**Trak2 Trafficking protein, kinesin binding 2 in Mus musculus [Q6P9N8]**

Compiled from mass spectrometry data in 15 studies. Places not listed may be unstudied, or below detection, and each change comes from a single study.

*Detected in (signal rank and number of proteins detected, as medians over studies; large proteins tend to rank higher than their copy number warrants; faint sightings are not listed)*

- reticulocytes [no. 840 of 2500 (1 study)]
- kidney tubules [no. 2400 of 6600 (1 study)]
- heart [no. 3100 of 4900 (1 study)]
- MIN6 cells [no. 4500 of 8300 (1 study)]
- brain [no. 5700 of 9900 (1 study)]
- cerebral cortex [no. 5000 of 7500 (2 studies, 4300 to 5700)]
- kidney [no. 6700 of 11000 (1 study)]
- liver [no. 7400 of 11000 (1 study)]

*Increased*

- activated vs naive [primary B cells from mouse lymph nodes]: quantified only in Activated control (n=3)
- TLR9 ligand added vs none, in wild-type B cells stimulated with anti-IgM and anti-CD40 [splenic CD23+ B cells from mice, purified and stimulated in vitro]: 2.1-fold (n=4)
- TLR9 ligand added vs none, in Rock1 knockout B cells stimulated with anti-IgM and anti-CD40 [splenic CD23+ B cells from mice, purified and stimulated in vitro]: 2.3-fold (n=4)

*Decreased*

- GATA-2 -77 enhancer mutant vs wild type [FACS-sorted blood progenitor cells from mice]: 2.1-fold (n=3)
- adenine-induced chronic kidney disease vs control diet, both vehicle-treated [tibial bone marrow of adult male C57BL/6JCrl mice]: 1.8-fold (n=5)
- Maea conditional knockout (Vav1-Cre) vs wild type [sorted blood reticulocytes of mice]: 1.3-fold (n=2)
- 4 weeks vs 1 week of age [spleen of C57BL/6J mice]: 2-fold (n=10)

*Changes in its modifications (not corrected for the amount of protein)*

- S387 phosphorylation (G3UYW9): high KCl (56 mM, 5 min) vs low KCl (5.6 mM, 5 min) [cultured hippocampal neurons from mouse embryos (DIV21)]: 1.9-fold higher (n=4)
- S474 phosphorylation (Q6P9N8): JAK2 V617F vs wild-type JAK2, both untreated [mouse Ba/F3 pro-B cells expressing JAK2]: 3.6-fold higher (n=4)
- S779 phosphorylation (Q6P9N8): Ybx1 shRNA knockdown vs non-targeting shRNA [mouse Ba/F3 pro-B cells expressing JAK2 V617F]: quantified only in Ybx1 knockdown (n=4)
- S783 phosphorylation (Q6P9N8): MEK inhibitor vs DMSO [mouse Ba/F3 pro-B cells expressing JAK2 V617F]: quantified only in DMSO (n=4)
- S783 phosphorylation (Q6P9N8): Ybx1 shRNA knockdown vs non-targeting shRNA [mouse Ba/F3 pro-B cells expressing JAK2 V617F]: quantified only in Ybx1 knockdown (n=4)
- S888 phosphorylation (Q6P9N8): etoposide (0.5 µM, 4 h) vs untreated [mouse embryonic stem cells grown in SILAC medium]: 1.8-fold higher (n=2)